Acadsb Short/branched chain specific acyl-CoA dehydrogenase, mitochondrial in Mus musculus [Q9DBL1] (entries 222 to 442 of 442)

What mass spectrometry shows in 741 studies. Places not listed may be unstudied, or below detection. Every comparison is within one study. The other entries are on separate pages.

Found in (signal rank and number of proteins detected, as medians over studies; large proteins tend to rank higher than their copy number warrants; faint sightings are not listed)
brainstem	rank 1900 of 3300 (1 study)
spinal cord	rank 1900 of 3300 (5 studies, 900 to 2200)
immortalized macrophages	rank 1900 of 3400 (2 studies, 1300 to 2600)
somites	rank 2900 of 7500 (1 study)
NCU10K cells	rank 2000 of 3600 (1 study)
anterior presomitic mesoderm	rank 2900 of 7500 (1 study)
lung adenocarcinoma cells	rank 2500 of 5500 (1 study)
primary myoblasts	rank 2400 of 5000 (2 studies, 2200 to 2500)
Neuro-2a cells	rank 2900 of 7200 (2 studies, 2300 to 3500)
KP-1 cells	rank 2000 of 3600 (1 study)
blood progenitor cells	rank 3100 of 8300 (1 study)
cortical GFP-negative cells	rank 2100 of 3900 (2 studies, 2000 to 2300)
retinal progenitor cells	rank 2300 of 4700 (1 study)
posterior presomitic mesoderm	rank 2900 of 7400 (1 study)
colon epithelial cells	rank 2600 of 5800 (4 studies, 1600 to 3100)
Ba/F3 cells	rank 2500 of 4900 (3 studies, 1300 to 3000)
fetal liver HSPCs	rank 2200 of 3800 (1 study)
osteoclasts	rank 2100 of 3400 (1 study)
natural killer cells	rank 2400 of 4600 (2 studies, 2000 to 2700)
spleen	rank 3000 of 7000 (10 studies, middle half 2500 to 3000)
AML cells	rank 2700 of 5600 (1 study)
alveolar macrophages	rank 2300 of 4000 (1 study)
KPK cells	rank 2200 of 3700 (1 study)
embryonic stem cells	rank 2700 of 5300 (19 studies, middle half 2400 to 2900)
bone marrow neutrophils	rank 2300 of 4000 (3 studies, 2300 to 2700)
bone marrow monocytes	rank 2400 of 4100 (1 study)
CGR8 cells	rank 2900 of 6000 (1 study)
head	rank 2900 of 5800 (1 study)
dentate gyrus granule cell layer	rank 2400 of 3700 (1 study)
peritoneal mast cells	rank 2700 of 4700 (1 study)
marginal zone B cells	rank 2800 of 4900 (1 study)
pluripotent stem cells	rank 3300 of 7000 (1 study)
splenic marginal zone B cells	rank 2800 of 4900 (1 study)
spermatogonia	rank 3400 of 7300 (1 study)
lineage-negative bone marrow cells	rank 2600 of 4000 (1 study)
Pfa1 cells	rank 2600 of 4100 (1 study)
activated CD4+ T cells	rank 2900 of 4800 (1 study)
bone marrow inflammatory monocytes	rank 3400 of 6700 (1 study)
bone marrow	rank 3700 of 7600 (2 studies, 3400 to 3900)
Hoxb8 progenitor cells	rank 2900 of 4800 (1 study)
Hepa 1-6 cells	rank 3300 of 6100 (2 studies, 2300 to 4300)
cytotoxic T cells	rank 3500 of 6600 (5 studies, 2800 to 4400)
naive CD8+ T cells	rank 3000 of 4700 (2 studies, 2600 to 3300)
pancreatic cancer organoids	rank 3100 of 5100 (1 study)
B cells	rank 3600 of 6800 (2 studies, 3200 to 4100)
naive CD4+ T cells	rank 3000 of 4500 (1 study)
peritoneal exudate cells	rank 3100 of 4700 (1 study)
ML-1 cells	rank 3700 of 7000 (1 study)
Th2 cells	rank 3800 of 7200 (2 studies, 3300 to 4300)
spermatocytes	rank 3800 of 7000 (1 study)
CD8+ T cells	rank 3900 of 6800 (10 studies, middle half 2400 to 4500)
activated B cells	rank 4200 of 7800 (2 studies, 4100 to 4300)
pancreatic cancer cells	rank 4000 of 7100 (1 study)
hippocampal graft (Homo sapiens with Mus musculus)	rank 4300 of 7600 (1 study)
MutuDC cells	rank 4100 of 6400 (1 study)
forearm bone	rank 4100 of 6400 (1 study)
mast cells	rank 4200 of 6600 (1 study)
mammary xenograft tumor (Homo sapiens with Mus musculus)	rank 5200 of 8100 (1 study)

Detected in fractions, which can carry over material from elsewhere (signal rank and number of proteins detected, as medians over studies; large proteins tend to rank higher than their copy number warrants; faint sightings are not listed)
kidney tubular epithelial cells, mitochondria	rank 150 of 1400 (1 study)
heart left ventricle, soluble fraction	rank 260 of 3800 (1 study)
heart, mitochondria	rank 210 of 1300 (10 studies, middle half 190 to 260)
skeletal muscle, mitochondria	rank 200 of 1000 (1 study)
kidney, mitochondria	rank 220 of 1100 (2 studies, 210 to 240)
brown adipose tissue, mitochondria	rank 230 of 1100 (7 studies, 170 to 300)
mesothelial cells, membranes	rank 540 of 6000 (1 study)
brown adipocytes, mitochondria	rank 420 of 3200 (1 study)
kidney, nuclear extract	rank 650 of 7200 (1 study)
brain microvessels, microvascular fragments	rank 760 of 9100 (1 study)
liver, mitochondria	rank 340 of 1600 (7 studies, 200 to 560)
kidney, extracted fraction	rank 410 of 2300 (1 study)
liver, nuclear extract	rank 700 of 6500 (1 study)
heart, decellularized extracellular matrix	rank 450 of 2600 (1 study)
lung, nuclear extract	rank 770 of 7400 (1 study)
liver, cytoplasm	rank 780 of 6600 (1 study)
cortical neuron soma, soma	rank 740 of 5800 (1 study)
inferior colliculus, synaptosome-enriched P2 fraction	rank 710 of 4700 (1 study)
gastrocnemius muscle, soluble fraction	rank 680 of 4300 (1 study)
small intestinal epithelial cells, membranes	rank 840 of 6400 (1 study)
hepatic stellate cells, membranes	rank 690 of 3900 (1 study)
heart, membranes	rank 690 of 3800 (2 studies, 610 to 770)
brain, mitochondria	rank 550 of 2400 (3 studies, 310 to 610)
bone marrow, membranes	rank 1100 of 8500 (1 study)
retina, membranes	rank 780 of 4200 (1 study)
primary hepatocytes, insoluble fraction	rank 570 of 2200 (1 study)
embryonic fibroblasts, membranes	rank 800 of 3700 (1 study)
cortical neuron neurites, neurites	rank 920 of 4500 (1 study)
hippocampus, synaptosomes	rank 1100 of 6400 (2 studies)
skeletal muscle, soluble fraction	rank 770 of 3100 (1 study)
striatum, synaptic membranes	rank 800 of 3000 (1 study)
cerebral cortex, synaptosomes	rank 1200 of 6400 (2 studies, 1000 to 1300)
primary myoblasts, cytoplasm	rank 1000 of 3800 (1 study)
liver, membranes	rank 960 of 3500 (1 study)
GT1-7 cells, mitochondria	rank 1000 of 3400 (1 study)
gonadal white adipocytes, culture medium	rank 1900 of 6900 (1 study)

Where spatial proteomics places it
mitochondrion	cortical neurons, kidney, liver, tibialis anterior muscle, E14TG2a cells, RAW264.7 cells

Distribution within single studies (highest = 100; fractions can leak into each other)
podocytes 100, mesangial cells 75, glomerular endothelial cells 40
lung 100, liver 58, heart 53, kidney 52, down to spleen 29
kidney 100, liver 88, brain 41
kidney 100, lung 11, thymus 1, spleen 1
kidney 100, liver 96, brain 41
stomach 100, heart 90, gonadal adipose tissue 53, kidney 47, down to bone marrow 8
paw skin 100, dorsal spinal cord 13, sciatic nerve 12, dorsal root ganglion 8
septum 100, tectum 82, striatum 76, cerebellum 76, down to hippocampus 43
fractions of 4T1 cells: 2800 g pellet 100, blebbisomes 86, motile vesicles 25, large extracellular vesicles 22, down to small extracellular vesicles 2

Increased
Candida albicans infection (5 days) vs PBS injection — flow-sorted bone marrow neutrophils of adult mice — 1.8x (n=3)
24 h starvation vs untreated — cultured Kras-driven mouse cancer cells (PMXS vector control line) — 1.3x (n=3)
PD184352 (2 uM) vs no inhibitor, both GP33-stimulated for 24 h — CD8 T cells sorted from lymph nodes of P14 TCR-transgenic mice after in vitro peptide stimulation — 1.9x (n=3)
insulin glargine vs vehicle, in Atm knockout — cerebellum of adult mice — 1.8x (n=3)
ZNG1 mutant vs wild type, both with Beng50 — cultured mouse cells with mutant ZNG1 vs cultured mouse cells with wild-type ZNG1 — 1.5x (n=4)
CYLD-deficient vs wild-type, day 3 of reprogramming — mouse embryonic fibroblasts and early iPSC colonies during reprogramming with Yamanaka factors — 2.5x (n=3)
CYLD-deficient vs wild-type, day 4 of reprogramming — mouse embryonic fibroblasts and early iPSC colonies during reprogramming with Yamanaka factors — 2x (n=3)
50 nM rapamycin (40 h) vs DMSO in Ctu1 knockout cells — mouse EPP2 pancreatic cancer cells with doxycycline-induced Cas9 — 1.6x (n=5)
50 nM rapamycin (40 h) vs DMSO in Elp3 knockout cells — mouse EPP2 pancreatic cancer cells with doxycycline-induced Cas9 — 1.6x (n=5)
day 4 neutrophils vs day 0 progenitors, control cells — neutrophils differentiated from mouse Hoxb8 cells for 4 days vs mouse Hoxb8 cell-derived progenitors, before differentiation — 3.7x (n=3)
4 weeks vs 1 week of age — kidney of C57BL/6J mice — 3.4x (n=10)
NPLC0393 vs no NPLC0393, both with CCl4 — liver of male C57BL/6 mice — 1.4x (n=3)
4 weeks vs 1 week of age — liver of C57BL/6J mice — 2.2x (n=10)
p62 T352A knock-in vs p62 wild type, both with hepatocyte Atg7 knockout — cytoplasmic fraction of livers from 3-month-old C57BL/6 mice — 3x
long-acting glucagon analogue vs vehicle, chow diet — liver of mice — 1.8x (n=4)
Ndufs4 knockout vs non-targeting control — allograft tumors of mouse melanoma cells grown in C57BL/6 mice — 1.5x (n=4)
E15.5 vs E14 — neocortex lysate of CD-1 mice — 1.9x (n=3)
valinomycin vs vehicle — mouse NIH-3T3 fibroblasts — 7.9x (n=3)
postnatal day 10 vs day 5 — oocytes isolated from mouse ovaries — 1.7x (n=6)
postnatal day 15 vs day 10 — oocytes isolated from mouse ovaries — 2.3x (n=6)
24 h 2D culture of primary hepatocytes vs whole liver — primary hepatocytes isolated from liver of adult male C57BL/6NTac mice and 2D-cultured vs liver of adult male C57BL/6NTac mice — 2x (n=8)
Mfn2 knockout vs control, at 8 weeks — YFP-high sorted Purkinje neurons of mice — 2.9x (n=3)
round spermatids vs late diplotene spermatocytes — sorted male germ cells from mouse testis — quantified only in Round spermatids (n=3)
zygotene vs leptotene spermatocytes — sorted male germ cells from mouse testis — 2.4x (n=3)
cold (5 °C) vs thermoneutral (30 °C), 3 weeks — subcutaneous white adipose tissue of male C57BL/6J mice — 1.6x (n=5)
human aromatase overexpression (AROM+) vs wild type — testis of 11-month-old male mice — 2.1x (n=3)
Mov10l1 conditional knockout vs littermate control — testes of adult mice — 1.7x (n=5)

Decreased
Lactobacillus reuteri lysate vs untreated, day 8 of differentiation — 3T3-L1 adipocytes differentiated in culture — 1.9x (n=4)
activated vs naive — primary B cells from mouse lymph nodes — 1.5x (n=3)
anti-IgM + anti-CD40 (40 h) vs naive — B cells purified from lymph nodes of adult C57BL/6 mice — 1.6x (n=3)
blastocyst vs full-grown oocyte — blastocysts from C57BL/6J female x PWK/PhJ male mice, cultured in vitro from 8-cell embryos vs full-grown oocytes of C57BL/6J female mice — 3.3x (n=2)
Compound 27 Elovl1 inhibitor (5 days) vs vehicle — cytoplasmic fraction of bone marrow cells from INR leukemic mice co-cultured with bone marrow endothelial cells — 1.8x (n=3)
cold (6 °C) for 7 days vs thermoneutrality (30 °C) — crude mitochondrial fraction from brown adipose tissue of adult mice — 1.7x (n=3)
FOXK1 overexpression vs empty vector, both activated with CD3/CD28 for 24 h — primary CD4+ T cells from mice transduced with a Foxk1 vector vs primary CD4+ T cells from mice transduced with an empty vector — 1.6x (n=4)
FOXK1 overexpression vs empty vector, both activated with CD3/CD28 for 48 h — primary CD4+ T cells from mice transduced with a Foxk1 vector vs primary CD4+ T cells from mice transduced with an empty vector — 1.6x (n=4)
CD3/CD28 stimulation for 48 h vs not stimulated, Foxk1 knockout — CD8+ T cells from wild-type mice — 1.7x (n=4)
neonatal vs normal-hearing adult — cochleae of male BALB/c mice vs cochleae of adult male BALB/c mice — 2.5x (n=3)
wild-type C. rodentium-attached cells (6 dpi) vs uninfected — EpCAM+ colonic epithelial cells sorted from distal colon of C57BL/6 mice — 1.7x (n=3)
CRM12 C. rodentium-attached cells (6 dpi) vs uninfected — EpCAM+ colonic epithelial cells sorted from distal colon of C57BL/6 mice — 1.4x (n=3)
Usp30 knockout vs wild type, IL-2 maintained — in vitro activated cytotoxic T lymphocytes from mouse, maintained in IL-2 — 3.6x (n=4)
Usp30 knockout vs wild type, both restimulated with anti-CD3 for 4.5 h — in vitro activated cytotoxic T lymphocytes from mouse, maintained in IL-2 — 3.4x (n=4)
Usp30 knockout vs wild type, both restimulated with anti-CD3 for 4.5 h plus cycloheximide — in vitro activated cytotoxic T lymphocytes from mouse, maintained in IL-2 — 3.5x (n=4)
CLPP siRNA vs control, both treated with 1.5 mM IMT for 48 h — mouse embryonic fibroblasts — 1.6x (n=4)
48 h of epiblast-like cell induction vs untreated — mouse embryonic stem cells (E14TG2a) differentiated towards epiblast-like cells — 2.1x (n=4)
72 h of epiblast-like cell induction vs untreated — mouse embryonic stem cells (E14TG2a) differentiated towards epiblast-like cells — 2.3x (n=4)
CHIR99021 only (PD0325901 withdrawn) for 3 days vs 2iL — mouse E14Tg2a embryonic stem cells — quantified only in 2iL control (n=3)
epiblast-like cells (48 h differentiation) vs naive embryonic stem cells, both wild type — epiblast-like cells differentiated for 48 h from mouse J1 embryonic stem cells vs naive mouse J1 embryonic stem cells cultured in 2i/LIF — 1.7x (n=3)
8 weeks high-fat diet vs 8 weeks regular chow — epididymal visceral white adipose tissue of mice — 2.2x (n=5)
4 weeks high-fat diet then 4 weeks chow vs 8 weeks regular chow — epididymal visceral white adipose tissue of mice — 1.7x (n=5)
48 h vs 0 h — mouse embryonic stem cell-derived gastruloids — 1.5x (n=3)
72 h vs 0 h — mouse embryonic stem cell-derived gastruloids — 1.9x (n=3)
96 h vs 0 h — mouse embryonic stem cell-derived gastruloids — 1.7x (n=3)
120 h vs 0 h — mouse embryonic stem cell-derived gastruloids — 1.7x (n=3)
Ssbp1 knockout vs control — ultrapure mitochondria isolated from hearts of 17-week-old mice — 1.5x (n=5)
heterozygous Chchd10 mutant knock-in vs wild type — heart tissue of mice — 1.7x (n=4)
cardiac-specific Cox10 knockout vs wild type — heart of young mice — 1.3x (n=5)
Tfam knockout vs control — Percoll-purified mitochondria from hearts of mice — 1.7x (n=2)
Mterf4 knockout vs control — Percoll-purified mitochondria from hearts of mice — 1.6x (n=4)
Lrpprc knockout vs control — Percoll-purified mitochondria from hearts of mice — 1.7x (n=3)
Pam3CSK4 priming then transfected Kdo2-lipid A vs untreated — immortalized bone-marrow-derived macrophages from mice — 2x (n=3)
Pam3CSK4 priming then transfected lipid IVa vs untreated — immortalized bone-marrow-derived macrophages from mice — 10x (n=3)
LPS (6 h) vs untreated — immortalized mouse macrophages (wild type) — 2x (n=3)
LPS (24 h) vs untreated — immortalized mouse macrophages (wild type) — 1.6x (n=3)
LPS (6 h) vs untreated, in MARCKS knockout cells — immortalized mouse macrophages with CRISPR MARCKS knockout — 2x (n=3)
LPS (24 h) vs untreated, in MARCKS knockout cells — immortalized mouse macrophages with CRISPR MARCKS knockout — 2.1x (n=3)
high-fat diet-induced obesity vs chow-fed control — inguinal white adipose tissue of adult male C57BL/6J mice — 1.7x (n=5)
wild-type Citrobacter rodentium infection vs uninfected — intestinal epithelial cells isolated from the colon of mice — 1.3x (n=2)
unilateral ureteral obstruction vs sham operation — kidney of adult mice — 3x (n=5)
ischemia-reperfusion injury vs sham, both on methionine-deprived diet — kidney of male mice — 1.6x (n=3)
liver-specific Uox knockout vs control — kidney of mice with hepatocyte-specific Uox deletion and control mice — 1.5x (n=6)
high-fat diet, L-NAME and chronic hypoxia vs standard chow diet — left ventricle of adult mice — 1.6x (n=5)
DEN-induced tumor vs nontumor tissue of DEN-treated mice — mitochondria isolated from liver of adult C3H/HeJ mice — 2x (n=9)
Apc/Smad4 intestinal cancer cachexia vs wild-type littermates, males — liver of C57BL/6N-background mice — 1.6x (n=2)
SEKI melanoma xenograft cachexia vs tumour-free controls, males — liver of BALB/c nude mice — 1.4x (n=2)
CDAHFD vs regular chow — liver of mice — 1.9x (n=6)
CGI-58 ASO vs control ASO, both on CDAHFD — liver of mice fed a choline-deficient, L-amino acid-defined, high-fat diet — 1.8x (n=6)
CCl4 vs olive oil control — liver of male C57BL/6 mice — 1.5x (n=3)
MYC-driven hepatocellular carcinoma (MYC on) vs normal liver (MYC off) — liver of LAP-tTA/tetO-MYC mice — 1.9x (n=9)
high-fat diet vs chow diet, both vehicle-treated — liver tissue of adult male C57BL/6N mice on a high-fat diet vs liver tissue of adult male C57BL/6N mice on a chow diet — 1.5x (n=3)
high-fat diet vs normal chow diet — liver of adult male C57BL/6J mice — 1.6x (n=2)
advanced NASH (fibrotic) vs normal — liver of mice — 2.4x (n=8)
high-fat diet vs regular chow diet, 3 months — liver of Ldlr-deficient mice — 1.8x (n=6)
high-fat diet vs regular chow diet, 6 months — liver of Ldlr-deficient mice — 1.6x (n=6)
hepatocyte-specific Atg7 knockout vs control — cytoplasmic fraction of livers from 3-month-old C57BL/6 mice — 2.3x
C26 tumour-bearing cachexia vs PBS control, both vehicle-treated — liver of adult male CD2F1 mice — 1.8x (n=4)
high-fat diet vs normal chow diet — liver of mice — 1.8x (n=8)
4F mini-oocytes (day 21) vs in vivo fully grown oocytes — oocyte-like cells (mini-oocytes) induced in culture from mouse embryonic stem cells vs fully grown oocytes collected from ovaries of mice — 3.6x (n=3)
8F mini-oocytes (day 21) vs in vivo fully grown oocytes — oocyte-like cells (mini-oocytes) induced in culture from mouse embryonic stem cells vs fully grown oocytes collected from ovaries of mice — 2.6x (n=3)
valinomycin with oleic acid vs valinomycin alone — mouse NIH-3T3 fibroblasts — quantified only in Valinomycin (n=3)
cycloheximide vs control — mouse NIH/3T3 fibroblasts — 2.3x (n=4)
cerulein-induced acute pancreatitis vs sham — pancreas of mice — 1.6x (n=6)
Pkp2 conditional knockout vs control — right ventricle of mice — 1.5x (n=5)
high-fat diet, L-NAME and chronic hypoxia vs standard chow diet — right ventricle of adult mice — 1.7x (n=4)
early diplotene vs late pachytene spermatocytes — sorted male germ cells from mouse testis — 13x (n=3)
high-fat diet vs control diet — visceral white adipose tissue of adult male C57BL/6 mice — 1.5x (n=6)
high-fat diet in low responders vs control diet — visceral white adipose tissue of adult male C57BL/6 mice — 1.6x (n=6)

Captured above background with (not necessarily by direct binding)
Twinkle-APEX2 vs empty vector — APEX2 proximity-labelling streptavidin pull-downs from mouse C2C12 myoblasts — quantified only in Twinkle-APEX2 (n=3)
Twinkle-K320E-APEX2 vs empty vector — APEX2 proximity-labelling streptavidin pull-downs from mouse C2C12 myoblasts — quantified only in K320E-APEX2 (n=3)
doxycycline-induced V2 complementation vs no doxycycline — BiCAP GFP-trap pull-downs of FAM134B1-Venus fragment complexes from C2C12 myotubes — 2.1x (n=4)
FAM134B1/FAM134B2 complex pull-down vs uninduced control — BiCAP GFP-trap pull-downs of FAM134B1-Venus fragment complexes from C2C12 myotubes — 2.4x (n=4)
Myc-BirA*-TRIM67 deltaRING pull-down vs Myc-BirA* alone — streptavidin pull-downs of biotinylated proteins from cultured mouse embryonic cortical neurons — 2.3x (n=2)
SSBP1 antibody vs PABPC1 antibody — antibody-guided proximity-labeling pull-downs from mouse RAW264.7 macrophage cells — 3.1x (n=3)

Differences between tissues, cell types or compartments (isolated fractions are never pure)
MoVes vs small EVs — extracellular vesicles from mouse 4T1 breast cancer cells — 13x higher (n=3)
isolated brain endothelial cells vs full brain tissue — Mus musculus — 1.8x higher (n=4)
dorsal spinal cord vs dorsal root ganglia — Mus musculus — 1.5x higher (n=6)
RFP-positive vs reporter-negative cells — FACS-sorted cells from mouse embryonic stem cell-derived gastruloids — 1.6x higher (n=3)
kidney vs brain — Mus musculus — 2.4x higher (n=2)
liver vs heart — Mus musculus mitochondria — 1.6x higher (n=5)
liver vs brain — Mus musculus — 2.1x higher (n=2)
pericentric heterochromatin vs whole nuclei, liver — Mus musculus liver — quantified only in liver nuclei (n=3)
liver vs brain — Mus musculus — 2.3x higher (n=2)
lung vs kidney — Mus musculus — 10x lower (n=3)
mesangial cells vs endothelial cells — Mus musculus — 2x higher (n=5)
podocytes vs endothelial cells — Mus musculus — 2.5x higher (n=5)
outer nuclear layer vs photoreceptor segments, in control mice — Mus musculus — 3.5x lower (n=6)
right atrium vs right ventricle — heart tissue of mice — 1.5x lower (n=3)